Serum microbial and aromatic metabolites in male race walkers 3 hours after a race walk versus before

Male student race-walking athletes gave serum fasting before a race walk and 3 hours after it. A targeted LC-MS/MS panel measured aromatic and gut-microbial metabolites, tryptophan derivatives, polyamines, sphingoid bases and related compounds. The recovery sample was not collected fasting.

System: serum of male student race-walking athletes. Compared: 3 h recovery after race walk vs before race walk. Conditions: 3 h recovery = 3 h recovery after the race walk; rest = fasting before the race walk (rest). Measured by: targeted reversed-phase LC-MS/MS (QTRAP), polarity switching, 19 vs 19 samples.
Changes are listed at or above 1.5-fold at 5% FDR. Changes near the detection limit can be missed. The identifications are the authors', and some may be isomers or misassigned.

Of 60 compounds compared, 1 was higher and none lower in “3 h recovery” than in “rest”.

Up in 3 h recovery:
• Indoxyl sulfate [1.9-fold, 18/19 agree, q=0.002]

Indoxyl sulfate rises. It is made in the liver from indole produced by gut bacteria from tryptophan and is cleared by the kidney, so changes in renal handling after exercise or in diet could both contribute.